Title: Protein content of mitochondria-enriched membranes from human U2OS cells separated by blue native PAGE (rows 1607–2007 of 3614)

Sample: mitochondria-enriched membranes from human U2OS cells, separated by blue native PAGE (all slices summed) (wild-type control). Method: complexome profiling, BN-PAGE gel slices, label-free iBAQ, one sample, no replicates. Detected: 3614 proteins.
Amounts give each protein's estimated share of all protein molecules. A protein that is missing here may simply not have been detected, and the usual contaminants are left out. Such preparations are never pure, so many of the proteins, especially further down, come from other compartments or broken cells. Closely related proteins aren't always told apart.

- FAM98A [Q8NCA5] [49 ppm]
- GNB4 [Q9HAV0] [49 ppm]
- EIF3D [O15371] [49 ppm, usual location: cytoplasm]
- ABHD14B [Q96IU4] [49 ppm, usual location: cytoplasm and nucleus]
- DNLZ [Q5SXM8] [49 ppm, usual location: mitochondrion]
- TM9SF1 [O15321] [49 ppm, usual location: lysosome and cytoplasmic vesicle]
- CHORDC1 [Q9UHD1] [49 ppm]
- IDH1 [O75874] [48 ppm, usual location: cytoplasm and cytosol]
- ALPP/ALPG [P05187] [48 ppm, usual location: cell membrane]
- UROD [P06132] [48 ppm, usual location: cytoplasm and cytosol]
- GPAA1 [O43292] [48 ppm, usual location: endoplasmic reticulum]
- PNPO [Q9NVS9] [48 ppm]
- MCAT [Q8IVS2] [48 ppm, usual location: mitochondrion]
- MFN1 [Q8IWA4] [48 ppm, usual location: mitochondrion and cytoplasm]
- CNPY4 [Q8N129] [48 ppm, usual location: secreted]
- FIBP [O43427] [48 ppm, usual location: nucleus and endomembrane system]
- PTRHD1 [Q6GMV3] [48 ppm]
- AKR1B1 [P15121] [47 ppm, usual location: cytoplasm]
- MFSD10 [Q14728] [47 ppm, usual location: nucleus and cell membrane]
- ERGIC3 [Q9Y282] [47 ppm, usual location: endoplasmic reticulum and Golgi]
- ATP11A [P98196] [47 ppm, usual location: cell membrane and early endosome]
- SPC24 [Q8NBT2] [47 ppm, usual location: nucleus and chromosome]
- SBDS [Q9Y3A5] [47 ppm, usual location: cytoplasm and nucleus]
- PFDN6 [O15212] [47 ppm]
- SRSF7 [Q16629] [47 ppm, usual location: nucleus and cytoplasm]
- CLCN7 [P51798] [47 ppm, usual location: lysosome]
- TNPO1 [Q92973] [47 ppm, usual location: cytoplasm and nucleus]
- TPBG [Q13641] [47 ppm, usual location: cell membrane]
- BET1 [O15155] [47 ppm, usual location: endoplasmic reticulum and Golgi]
- CHCHD6 [Q9BRQ6] [47 ppm, usual location: mitochondrion]
- AIDA [Q96BJ3] [46 ppm]
- AMIGO2 [Q86SJ2] [46 ppm, usual location: cell membrane and nucleus]
- CARS2 [Q9HA77] [46 ppm, usual location: mitochondrion]
- EIF3M [Q7L2H7] [46 ppm, usual location: cytoplasm]
- OTUB1 [Q96FW1] [46 ppm, usual location: cytoplasm]
- PLPP1 [O14494] [46 ppm, usual location: cell membrane and apical cell membrane]
- PISD [Q9UG56] [46 ppm, usual location: mitochondrion and cytoplasm]
- ARVCF [O00192] [46 ppm, usual location: cell junction and adherens junction]
- AHCYL1/AHCYL2 [O43865] [45 ppm, usual location: endoplasmic reticulum and cytoplasm]
- FTH1 [P02794] [45 ppm, usual location: cytoplasm and lysosome]
- DAZAP1 [Q96EP5] [45 ppm, usual location: cytoplasm and nucleus]
- GRB2 [P62993] [45 ppm, usual location: nucleus and cytoplasm]
- PLPBP [O94903] [45 ppm]
- LACTB2 [Q53H82] [45 ppm, usual location: mitochondrion]
- GFPT1 [Q06210] [45 ppm]
- GUF1 [Q8N442] [45 ppm, usual location: mitochondrion]
- NUDT19 [A8MXV4] [44 ppm, usual location: peroxisome]
- SLC25A4 [P12235] [44 ppm, usual location: mitochondrion and membrane]
- SERBP1 [Q8NC51] [44 ppm, usual location: cytoplasm and nucleus]
- ACP1 [P24666] [44 ppm, usual location: cytoplasm]
- LRRC1 [Q9BTT6] [44 ppm, usual location: cytoplasm and membrane]
- TMLHE [Q9NVH6] [44 ppm, usual location: mitochondrion]
- PAFAH1B3 [Q15102] [44 ppm, usual location: cytoplasm]
- MYO18A [Q92614] [44 ppm, usual location: Golgi and cytoplasm]
- IKBIP [Q70UQ0] [44 ppm, usual location: endoplasmic reticulum]
- ABCB10 [Q9NRK6] [44 ppm, usual location: mitochondrion]
- NUMA1 [Q14980] [44 ppm, usual location: nucleus and nucleoplasm]
- ATP5MJ [P56378] [44 ppm, usual location: mitochondrion]
- PDCD10 [Q9BUL8] [44 ppm, usual location: cytoplasm and Golgi]
- TOR1B [O14657] [44 ppm, usual location: endoplasmic reticulum and nucleus]
- AXL [P30530] [44 ppm, usual location: cell membrane]
- COMMD3 [Q9UBI1] [44 ppm, usual location: cytoplasm and nucleus]
- GFM2 [Q969S9] [44 ppm, usual location: mitochondrion]
- YARS1 [P54577] [44 ppm, usual location: cytoplasm and nucleus]
- RPL23 [P62829] [44 ppm, usual location: cytoplasm]
- TFG [Q92734] [44 ppm, usual location: endoplasmic reticulum]
- PDCD5 [O14737] [44 ppm]
- ATP6V1C1 [P21283] [43 ppm, usual location: cytoplasmic vesicle and secretory vesicle]
- ABCD3 [P28288] [43 ppm, usual location: peroxisome]
- MAT2A [P31153] [43 ppm]
- OCLN [Q16625] [43 ppm, usual location: cell membrane and cell junction]
- IST1 [P53990] [43 ppm, usual location: cytoplasmic vesicle and cytoplasm]
- MSRB2 [Q9Y3D2] [43 ppm, usual location: mitochondrion]
- SCPEP1 [Q9HB40] [43 ppm, usual location: secreted]
- HMGCS1 [Q01581] [43 ppm, usual location: cytoplasm]
- CKMT1A [P12532] [43 ppm, usual location: mitochondrion]
- DBT [P11182] [43 ppm, usual location: mitochondrion]
- PIP4K2A [P48426] [43 ppm, usual location: cell membrane and nucleus]
- SRPRA [P08240] [43 ppm, usual location: endoplasmic reticulum]
- TTC9C [Q8N5M4] [43 ppm]
- MACF1 [H3BPE1] [43 ppm]
- LIAS [O43766] [43 ppm, usual location: mitochondrion]
- GLG1 [Q92896] [43 ppm, usual location: Golgi and cytoplasm]
- DHCR24 [Q15392] [43 ppm, usual location: endoplasmic reticulum and Golgi]
- RPL13 [P26373] [43 ppm, usual location: cytoplasm]
- MTA2 [O94776] [43 ppm, usual location: nucleus]
- AK1 [P00568] [43 ppm, usual location: cytoplasm]
- VARS2 [Q5ST30] [43 ppm, usual location: mitochondrion]
- SF1 [Q15637] [43 ppm, usual location: nucleus]
- PSMD1 [Q99460] [43 ppm]
- ATXN2L [Q8WWM7] [42 ppm, usual location: membrane and cytoplasm]
- PLD3 [Q8IV08] [42 ppm, usual location: endoplasmic reticulum and lysosome]
- DGLUCY [Q7Z3D6] [42 ppm, usual location: mitochondrion]
- QRSL1 [Q9H0R6] [42 ppm, usual location: mitochondrion]
- MINPP1 [Q9UNW1] [42 ppm, usual location: endoplasmic reticulum and secreted]
- PTGFRN [Q9P2B2] [42 ppm, usual location: endoplasmic reticulum and Golgi]
- SLTM [Q9NWH9] [42 ppm, usual location: nucleus]
- CAVIN2 [O95810] [42 ppm, usual location: cytoplasm and cytosol]
- FKBP7 [Q9Y680] [42 ppm, usual location: endoplasmic reticulum]
- TUBB3 [Q13509] [42 ppm, usual location: cytoplasm and cytoskeleton]
- DDX47 [Q9H0S4] [42 ppm, usual location: nucleus and nucleolus]
- PABPC4 [Q13310] [42 ppm, usual location: cytoplasm]
- RARS2 [Q5T160] [42 ppm, usual location: mitochondrion]
- PSMD13 [Q9UNM6] [42 ppm]
- JCHAIN [P01591] [42 ppm, usual location: secreted]
- ARPC1B [O15143] [41 ppm, usual location: cytoplasm and cytoskeleton]
- TSNAX [Q99598] [41 ppm, usual location: cytoplasm and perinuclear region]
- TALDO1 [P37837] [41 ppm, usual location: nucleus and cytoplasm]
- ESYT2 [A0FGR8] [41 ppm, usual location: cell membrane and endoplasmic reticulum]
- ECE1 [P42892] [41 ppm, usual location: cell membrane]
- HAX1 [O00165] [41 ppm, usual location: mitochondrion and endoplasmic reticulum]
- BCL2L2/PABPN1 [Q92843] [41 ppm, usual location: mitochondrion]
- GLRX3 [O76003] [41 ppm, usual location: cytoplasm and cytosol]
- SEMA7A [O75326] [41 ppm, usual location: cell membrane]
- DNM1 [Q05193] [41 ppm, usual location: cell membrane and membrane]
- CNOT7 [Q9UIV1] [41 ppm, usual location: nucleus and cytoplasm]
- ERBIN [Q96RT1] [41 ppm, usual location: cell junction and hemidesmosome]
- CASK [O14936] [41 ppm, usual location: nucleus and cytoplasm]
- CCNYL1 [Q8N7R7] [41 ppm, usual location: cell membrane]
- GALC [P54803] [41 ppm, usual location: lysosome]
- EXOC4 [Q96A65] [41 ppm, usual location: midbody and midbody ring]
- EXD2 [Q9NVH0] [41 ppm, usual location: mitochondrion and nucleus]
- MSMO1 [Q15800] [41 ppm, usual location: endoplasmic reticulum]
- TK2 [O00142] [41 ppm, usual location: mitochondrion]
- ATP6V1F [Q16864] [41 ppm, usual location: cytoplasmic vesicle and secretory vesicle]
- PSMD14 [O00487] [41 ppm]
- PRPF19 [Q9UMS4] [40 ppm, usual location: nucleus and nucleoplasm]
- SLC25A20 [O43772] [40 ppm, usual location: mitochondrion]
- NTPCR [Q9BSD7] [40 ppm]
- MT-ND2 [P03891] [40 ppm, usual location: mitochondrion]
- NCAPD2 [Q15021] [40 ppm, usual location: nucleus and cytoplasm]
- SF3B4 [Q15427] [40 ppm, usual location: nucleus]
- PSMD12 [O00232] [40 ppm]
- RRM2 [P31350] [40 ppm, usual location: cytoplasm and nucleus]
- CXADR [P78310] [40 ppm, usual location: cell membrane and basolateral cell membrane]
- ERMP1 [Q7Z2K6] [40 ppm, usual location: endoplasmic reticulum]
- TMEM165 [Q9HC07] [40 ppm, usual location: Golgi]
- AKR7A2 [O43488] [40 ppm, usual location: mitochondrion and Golgi]
- GABARAPL2 [P60520] [40 ppm, usual location: cytoplasmic vesicle and autophagosome]
- LSM14B [Q9BX40] [39 ppm, usual location: cytoplasm and cytoplasmic ribonucleoprotein granule]
- DPP3 [Q9NY33] [39 ppm, usual location: cytoplasm and cytosol]
- CYSTM1 [Q9H1C7] [39 ppm, usual location: membrane]
- P3H2 [Q8IVL5] [39 ppm, usual location: endoplasmic reticulum and sarcoplasmic reticulum]
- FASTKD5 [Q7L8L6] [39 ppm, usual location: mitochondrion]
- CAMK2D [Q13557] [39 ppm, usual location: cell membrane and sarcolemma]
- PREB [Q9HCU5] [39 ppm, usual location: endoplasmic reticulum and nucleus]
- COPB1 [P53618] [39 ppm, usual location: cytoplasm and Golgi]
- LARS1 [Q9P2J5] [39 ppm, usual location: cytoplasm]
- ACOT7 [O00154] [39 ppm, usual location: cytoplasm and cytosol]
- KHSRP [Q92945] [39 ppm, usual location: nucleus and cytoplasm]
- LGALS7 [P47929] [39 ppm, usual location: cytoplasm and nucleus]
- COL6A1 [P12109] [39 ppm, usual location: secreted and extracellular space]
- PARP1 [P09874] [39 ppm, usual location: chromosome and nucleus]
- SH3BGRL [O75368] [39 ppm, usual location: cytoplasm and cytosol]
- GFUS [Q13630] [39 ppm]
- ATP2B4 [P23634] [39 ppm, usual location: cell membrane and cell projection]
- CKB [P12277] [39 ppm, usual location: cytoplasm and cytosol]
- PLOD3 [O60568] [39 ppm, usual location: rough endoplasmic reticulum and endoplasmic reticulum]
- TIMM21 [Q9BVV7] [39 ppm, usual location: mitochondrion]
- UFD1 [Q92890] [38 ppm, usual location: nucleus and cytoplasm]
- NIT1 [Q86X76] [38 ppm, usual location: mitochondrion and cytoplasm]
- MARS2 [Q96GW9] [38 ppm, usual location: mitochondrion]
- ILF3 [Q12906] [38 ppm, usual location: nucleus and nucleolus]
- DCTN3 [O75935] [38 ppm, usual location: cytoplasm and cytoskeleton]
- MRPL18 [Q9H0U6] [38 ppm, usual location: mitochondrion]
- CNOT1 [A5YKK6] [38 ppm, usual location: cytoplasm and p-body]
- POGLUT3 [Q7Z4H8] [38 ppm, usual location: endoplasmic reticulum]
- TMEM87A [Q8NBN3] [38 ppm, usual location: cell membrane and Golgi]
- CD274 [Q9NZQ7] [38 ppm, usual location: cell membrane and early endosome membrane]
- LNPK [Q9C0E8] [38 ppm, usual location: endoplasmic reticulum]
- PSME3 [P61289] [38 ppm, usual location: nucleus and cytoplasm]
- RRBP1 [Q9P2E9] [38 ppm, usual location: endoplasmic reticulum]
- ELMOD2 [Q8IZ81] [38 ppm]
- KGD4 [P82909] [38 ppm, usual location: mitochondrion]
- DDAH1 [O94760] [38 ppm]
- FHL1 [Q13642] [38 ppm, usual location: cytoplasm and nucleus]
- CORO1B [Q9BR76] [37 ppm, usual location: cytoplasm and cytoskeleton]
- MCM6 [Q14566] [37 ppm, usual location: nucleus and chromosome]
- CAPZA2 [P47755] [37 ppm]
- ANXA4 [P09525] [37 ppm, usual location: zymogen granule membrane]
- TOR1AIP1 [Q5JTV8] [37 ppm, usual location: nucleus]
- ACAD8 [Q9UKU7] [37 ppm, usual location: mitochondrion]
- MGRN1 [O60291] [37 ppm, usual location: early endosome and cytoplasm]
- ADAM10 [O14672] [37 ppm, usual location: cell membrane and Golgi]
- GSS [P48637] [37 ppm]
- PKN2 [Q16513] [37 ppm, usual location: cytoplasm and nucleus]
- COPA [P53621] [37 ppm, usual location: cytoplasm and Golgi]
- STT3B [Q8TCJ2] [37 ppm, usual location: endoplasmic reticulum]
- ARFGAP1 [Q8N6T3] [37 ppm, usual location: cytoplasm and Golgi]
- NCEH1 [Q6PIU2] [37 ppm, usual location: cell membrane and microsome]
- CDKN2AIPNL [Q96HQ2] [37 ppm]
- MTFR1 [Q15390] [37 ppm, usual location: mitochondrion]
- TBC1D24 [Q9ULP9] [37 ppm, usual location: cell membrane and cytoplasm]
- RHOT1 [Q8IXI2] [36 ppm, usual location: mitochondrion]
- ADSS2 [P30520] [36 ppm, usual location: cytoplasm and mitochondrion]
- DDX19A/DDX19B [Q9NUU7] [36 ppm, usual location: cytoplasm and nucleus]
- TRMU [O75648] [36 ppm, usual location: mitochondrion]
- TIA1 [P31483] [36 ppm, usual location: nucleus and cytoplasm]
- VTI1B [Q9UEU0] [36 ppm, usual location: early endosome membrane and late endosome membrane]
- MYG1 [Q9HB07] [36 ppm, usual location: nucleus and nucleoplasm]
- MRPS18A [Q9NVS2] [36 ppm, usual location: mitochondrion]
- CARD19 [Q96LW7] [36 ppm, usual location: nucleus and endoplasmic reticulum]
- SLMAP [Q14BN4] [36 ppm, usual location: cell membrane and sarcolemma]
- MBD3 [O95983] [36 ppm, usual location: nucleus and chromosome]
- CSK [P41240] [36 ppm, usual location: cytoplasm and cell membrane]
- AP2M1 [Q96CW1] [36 ppm, usual location: cell membrane and membrane]
- EIF2S3/EIF2S3B [P41091] [36 ppm, usual location: cytoplasm and cytosol]
- UBAP2 [Q5T6F2] [36 ppm, usual location: nucleus and chromosome]
- MAPKAPK2 [P49137] [36 ppm, usual location: cytoplasm and nucleus]
- DHX38 [Q92620] [36 ppm, usual location: nucleus]
- CDC37 [Q16543] [36 ppm, usual location: cytoplasm]
- TOR1AIP2 [Q8NFQ8] [36 ppm, usual location: endoplasmic reticulum and nucleus]
- DYNC1LI2 [O43237] [36 ppm, usual location: cytoplasm and cytoskeleton]
- ALDOC [P09972] [36 ppm]
- MTPN [P58546] [36 ppm, usual location: cytoplasm and nucleus]
- EXOC8 [Q8IYI6] [36 ppm, usual location: cytoplasm and perinuclear region]
- ADPRS [Q9NX46] [36 ppm, usual location: nucleus and cytoplasm]
- UBE2C [O00762] [35 ppm]
- UPF1 [Q92900] [35 ppm, usual location: cytoplasm and p-body]
- CBR1 [P16152] [35 ppm, usual location: cytoplasm]
- G3BP2 [Q9UN86] [35 ppm, usual location: cytoplasm and stress granule]
- PCYOX1L [Q8NBM8] [35 ppm, usual location: secreted]
- EML4 [Q9HC35] [35 ppm, usual location: cytoplasm and cytoskeleton]
- MCM3 [P25205] [35 ppm, usual location: nucleus and chromosome]
- COPS6 [Q7L5N1] [35 ppm, usual location: nucleus and cytoplasm]
- FHL2 [Q14192] [35 ppm, usual location: cytoplasm and nucleus]
- RBM12 [Q9NTZ6] [35 ppm, usual location: nucleus]
- CLCC1 [Q96S66] [35 ppm, usual location: endoplasmic reticulum]
- RAI14 [Q9P0K7] [35 ppm, usual location: cytoplasm and cytoskeleton]
- GATB [O75879] [35 ppm, usual location: mitochondrion]
- RNH1 [P13489] [34 ppm, usual location: cytoplasm and nucleus]
- FARSA [Q9Y285] [34 ppm, usual location: cytoplasm]
- RETSAT [Q6NUM9] [34 ppm, usual location: endoplasmic reticulum]
- PSMD4 [P55036] [34 ppm]
- TAMM41 [Q96BW9] [34 ppm, usual location: mitochondrion]
- MAPK1 [P28482] [34 ppm, usual location: cytoplasm and cytoskeleton]
- CAPN2 [P17655] [34 ppm, usual location: cytoplasm and cell membrane]
- SLC26A2 [P50443] [34 ppm, usual location: cell membrane and apical cell membrane]
- NHERF2 [Q15599] [34 ppm, usual location: endomembrane system and nucleus]
- UFL1 [O94874] [34 ppm, usual location: endoplasmic reticulum and cytoplasm]
- TOR1A [O14656] [34 ppm, usual location: endoplasmic reticulum and nucleus]
- ABCC4 [O15439] [34 ppm, usual location: basolateral cell membrane and apical cell membrane]
- SLC35B2 [Q8TB61] [34 ppm, usual location: Golgi]
- CDV3 [Q9UKY7] [34 ppm, usual location: cytoplasm]
- MTERF4 [Q7Z6M4] [34 ppm, usual location: mitochondrion]
- PYM1 [Q9BRP8] [34 ppm, usual location: cytoplasm and nucleus]
- SCD [O00767] [34 ppm, usual location: endoplasmic reticulum]
- ECHDC3 [Q96DC8] [34 ppm, usual location: mitochondrion]
- LSM2 [Q9Y333] [34 ppm, usual location: nucleus]
- ODR4 [Q5SWX8] [34 ppm, usual location: membrane]
- TRUB2 [O95900] [34 ppm, usual location: mitochondrion]
- TAPBP [O15533] [34 ppm, usual location: endoplasmic reticulum]
- SEPHS1 [P49903] [34 ppm, usual location: cell membrane and nucleus]
- UGDH [O60701] [34 ppm]
- ASPH [Q12797] [34 ppm, usual location: endoplasmic reticulum and sarcoplasmic reticulum membrane]
- CTNNAL1 [Q9UBT7] [34 ppm, usual location: cytoplasm and cytoskeleton]
- DNASE1L1 [P49184] [34 ppm, usual location: endoplasmic reticulum]
- SLC7A11 [Q9UPY5] [33 ppm, usual location: cell membrane and cell projection]
- CRKL [P46109] [33 ppm]
- TMED5 [Q9Y3A6] [33 ppm, usual location: endoplasmic reticulum and Golgi]
- DNAJB1 [P25685] [33 ppm, usual location: cytoplasm and nucleus]
- COMMD9 [Q9P000] [33 ppm, usual location: nucleus and cytoplasmic vesicle]
- TRAPPC3 [O43617] [33 ppm, usual location: Golgi and endoplasmic reticulum]
- CCDC124 [Q96CT7] [33 ppm, usual location: cytoplasm and cytoskeleton]
- TXNRD1 [Q16881] [33 ppm, usual location: cytoplasm and nucleus]
- EPS8L1 [Q8TE68] [33 ppm, usual location: cytoplasm]
- AZGP1 [P25311] [33 ppm, usual location: secreted]
- PET117 [Q6UWS5] [33 ppm, usual location: mitochondrion]
- COLGALT1 [Q8NBJ5] [33 ppm, usual location: endoplasmic reticulum]
- PIP4P1 [Q86T03] [33 ppm, usual location: late endosome membrane and lysosome]
- VARS1 [P26640] [33 ppm]
- HAGH [Q16775] [33 ppm, usual location: mitochondrion and cytoplasm]
- PLAUR [Q03405] [33 ppm, usual location: cell membrane and cell projection]
- CEP41 [Q9BYV8] [33 ppm, usual location: cytoplasm and cytoskeleton]
- AIFM2 [Q9BRQ8] [33 ppm, usual location: lipid droplet and cell membrane]
- STX5 [Q13190] [33 ppm, usual location: endoplasmic reticulum and Golgi]
- ECI2 [O75521] [33 ppm, usual location: mitochondrion and peroxisome]
- TSPAN14 [Q8NG11] [33 ppm, usual location: cell membrane]
- TATDN1 [Q6P1N9] [33 ppm, usual location: nucleus]
- BPIFA1 [Q9NP55] [32 ppm, usual location: secreted]
- EIF5 [P55010] [32 ppm, usual location: cytoplasm]
- SMARCE1 [Q969G3] [32 ppm, usual location: nucleus]
- CCDC90B [Q9GZT6] [32 ppm, usual location: mitochondrion]
- AP1S1 [P61966] [32 ppm, usual location: Golgi and cytoplasmic vesicle membrane]
- GALNT7 [Q86SF2] [32 ppm, usual location: Golgi]
- MOGS [Q13724] [32 ppm, usual location: endoplasmic reticulum]
- TAX1BP3 [O14907] [32 ppm, usual location: cytoplasm and nucleus]
- ADD1 [P35611] [32 ppm, usual location: cytoplasm and cytoskeleton]
- RPL26L1/RPL26 [Q9UNX3] [32 ppm]
- EXOC5 [O00471] [32 ppm, usual location: cytoplasm and midbody]
- PBDC1 [Q9BVG4] [32 ppm]
- STK11IP [Q8N1F8] [32 ppm, usual location: cytoplasm]
- PFKP [Q01813] [32 ppm, usual location: cytoplasm]
- SCAMP1 [O15126] [32 ppm, usual location: Golgi and recycling endosome membrane]
- USP14 [P54578] [32 ppm, usual location: cytoplasm and cell membrane]
- EMC7 [Q9NPA0] [32 ppm, usual location: endoplasmic reticulum]
- ACOX3 [O15254] [32 ppm, usual location: peroxisome]
- TRMT5 [Q32P41] [32 ppm, usual location: mitochondrion and nucleus]
- NUMB [P49757] [32 ppm, usual location: cell membrane and endosome membrane]
- ADH5 [P11766] [32 ppm, usual location: cytoplasm]
- SPTAN1 [Q13813] [32 ppm, usual location: cytoplasm and cytoskeleton]
- USP7 [Q93009] [32 ppm, usual location: nucleus and cytoplasm]
- TBCB [Q99426] [32 ppm, usual location: cytoplasm and cytoskeleton]
- ELAC2 [Q9BQ52] [32 ppm, usual location: mitochondrion and nucleus]
- AFDN [P55196] [32 ppm, usual location: cell junction and adherens junction]
- XPNPEP1 [Q9NQW7] [32 ppm, usual location: cytoplasm and cytosol]
- POFUT2 [Q9Y2G5] [32 ppm, usual location: endoplasmic reticulum and Golgi]
- RPL3 [P39023] [31 ppm, usual location: nucleus and nucleolus]
- GGCT [O75223] [31 ppm]
- TMEM30A [Q9NV96] [31 ppm, usual location: membrane and cell membrane]
- ITPA [Q9BY32] [31 ppm, usual location: cytoplasm]
- HIP1R [O75146] [31 ppm, usual location: cytoplasm and perinuclear region]
- YTHDF3 [Q7Z739] [31 ppm, usual location: cytoplasm and cytosol]
- AASDHPPT [Q9NRN7] [31 ppm, usual location: cytoplasm and cytosol]
- PRELID1 [Q9Y255] [31 ppm, usual location: mitochondrion]
- VPS13D [Q5THJ4] [31 ppm]
- KPNA6/KPNA5 [O60684] [31 ppm]
- IGF2BP2 [Q9Y6M1] [31 ppm, usual location: nucleus and cytoplasm]
- EMC3 [Q9P0I2] [31 ppm, usual location: endoplasmic reticulum]
- GUK1 [Q16774] [31 ppm, usual location: photoreceptor inner segment and cytoplasm]
- BAG2 [O95816] [31 ppm]
- TXNRD2 [Q9NNW7] [31 ppm, usual location: mitochondrion]
- GPX1 [P07203] [31 ppm, usual location: cytoplasm and mitochondrion]
- SMC2 [O95347] [30 ppm, usual location: nucleus and cytoplasm]
- ELAVL1 [Q15717] [30 ppm, usual location: cytoplasm and nucleus]
- MTFMT [Q96DP5] [30 ppm, usual location: mitochondrion]
- BID [P55957] [30 ppm, usual location: cytoplasm and mitochondrion]
- OSTF1 [Q92882] [30 ppm, usual location: cytoplasm]
- MYL6B [P14649] [30 ppm]
- OSBPL8 [Q9BZF1] [30 ppm, usual location: endoplasmic reticulum and nucleus]
- LNPEP [Q9UIQ6] [30 ppm, usual location: cell membrane and secreted]
- PAIP1 [Q9H074] [30 ppm, usual location: cytoplasm]
- ITFG1 [Q8TB96] [30 ppm, usual location: secreted and membrane]
- SLC12A9 [Q9BXP2] [30 ppm, usual location: cell membrane and lysosome]
- MAN2A1 [Q16706] [30 ppm, usual location: Golgi]
- CD46 [P15529] [30 ppm, usual location: cytoplasmic vesicle and secretory vesicle]
- FRMD8 [Q9BZ67] [30 ppm, usual location: cytoplasm and cytosol]
- HNRNPDL [O14979] [30 ppm, usual location: nucleus and cytoplasm]
- CNNM4 [Q6P4Q7] [30 ppm, usual location: cell membrane]
- ABCC1 [P33527] [30 ppm, usual location: cell membrane and basolateral cell membrane]
- PUF60 [Q9UHX1] [30 ppm, usual location: nucleus]
- STIM1 [Q13586] [30 ppm, usual location: cell membrane and endoplasmic reticulum]
- TRIT1 [Q9H3H1] [30 ppm, usual location: mitochondrion and cytoplasm]
- BLMH [Q13867] [29 ppm, usual location: cytoplasm and cytoplasmic granule]
- STRN [O43815] [29 ppm, usual location: cytoplasm and membrane]
- ACOT2 [P49753] [29 ppm, usual location: mitochondrion]
- GEMIN5 [Q8TEQ6] [29 ppm, usual location: nucleus and nucleoplasm]
- MICU2 [Q8IYU8] [29 ppm, usual location: mitochondrion]
- ZC3HAV1 [Q7Z2W4] [29 ppm, usual location: cytoplasm and nucleus]
- RPL9 [P32969] [29 ppm, usual location: cytoplasm]
- SUB1 [P53999] [29 ppm, usual location: nucleus]
- PIN1 [Q13526] [29 ppm, usual location: nucleus and cytoplasm]
- MMAB [Q96EY8] [29 ppm, usual location: mitochondrion]
- SF3B3 [Q15393] [29 ppm, usual location: nucleus]
- TRMT61B [Q9BVS5] [29 ppm, usual location: mitochondrion]
- PDF [Q9HBH1] [29 ppm, usual location: mitochondrion]
- PEX16 [Q9Y5Y5] [29 ppm, usual location: peroxisome]
- TAP2 [Q03519] [29 ppm, usual location: endoplasmic reticulum]
- PAFAH1B1 [P43034] [29 ppm, usual location: cytoplasm and cytoskeleton]
- ARCN1 [P48444] [29 ppm, usual location: cytoplasm and Golgi]
- FAR1 [Q8WVX9] [29 ppm, usual location: peroxisome]
- SH3GL1/SH3GL2 [Q99961] [29 ppm, usual location: cytoplasm and early endosome membrane]
- EIF3J [O75822] [29 ppm, usual location: cytoplasm]
- GTF2B [Q00403] [29 ppm, usual location: nucleus and chromosome]
- GET3 [O43681] [29 ppm, usual location: cytoplasm and endoplasmic reticulum]
- QDPR [P09417] [29 ppm]
- SLC33A1 [O00400] [29 ppm, usual location: endoplasmic reticulum]
- SLC31A1 [O15431] [29 ppm, usual location: cell membrane and early endosome membrane]
- PLPP3 [O14495] [29 ppm, usual location: cell membrane and basolateral cell membrane]
- NAA50 [Q9GZZ1] [29 ppm, usual location: cytoplasm and nucleus]
- SNRPB/SNRPN [P14678] [29 ppm, usual location: cytoplasm and cytosol]
- APOL2 [Q9BQE5] [29 ppm, usual location: cytoplasm]
- FAM98B [Q52LJ0] [29 ppm, usual location: nucleus and cytoplasm]
- SEC11C [Q9BY50] [29 ppm, usual location: endoplasmic reticulum]
- MTIF2 [P46199] [28 ppm, usual location: mitochondrion]
- SLC16A3 [O15427] [28 ppm, usual location: cell membrane and basolateral cell membrane]
- LRRC4B [Q9NT99] [28 ppm, usual location: membrane and presynaptic cell membrane]
- TIMMDC1 [Q9NPL8] [28 ppm, usual location: mitochondrion]
- ATP6V0A2 [Q9Y487] [28 ppm, usual location: cell membrane and endosome membrane]
- GNPAT [O15228] [28 ppm, usual location: peroxisome]
- MBLAC2 [Q68D91] [28 ppm, usual location: endoplasmic reticulum and cell membrane]
- ANXA3 [P12429] [28 ppm]
- SERINC1 [Q9NRX5] [28 ppm, usual location: endoplasmic reticulum]
- PACSIN2 [Q9UNF0] [28 ppm, usual location: cytoplasm and cytoskeleton]
- SLC18B1 [Q6NT16] [28 ppm, usual location: cytoplasmic vesicle and secretory vesicle membrane]
- SEC23B [Q15437] [28 ppm, usual location: cytoplasmic vesicle and copii-coated vesicle membrane]
- SMC4 [Q9NTJ3] [28 ppm, usual location: nucleus and cytoplasm]
- LAMB1 [P07942] [28 ppm, usual location: secreted and extracellular space]
- ARHGAP1 [Q07960] [28 ppm, usual location: cytoplasm]
- TMEM106B [Q9NUM4] [28 ppm, usual location: late endosome membrane and lysosome]
- ASAP1 [Q9ULH1] [28 ppm, usual location: cytoplasm and membrane]
- ZNF185 [O15231] [28 ppm, usual location: cytoplasm and cytoskeleton]
- RPL27 [P61353] [28 ppm, usual location: cytoplasm and cytosol]
- SLC41A3 [Q96GZ6] [28 ppm, usual location: mitochondrion]
- SLC25A26 [Q70HW3] [28 ppm, usual location: mitochondrion]
- RAB11FIP1 [Q6WKZ4] [28 ppm, usual location: recycling endosome and cytoplasmic vesicle]
- HSD17B7 [P56937] [28 ppm, usual location: endoplasmic reticulum]
- CDS2 [O95674] [28 ppm, usual location: endoplasmic reticulum]
- DGAT1 [O75907] [28 ppm, usual location: endoplasmic reticulum]
- PAK4 [O96013] [28 ppm, usual location: cytoplasm]
- MET [P08581] [28 ppm, usual location: membrane and secreted]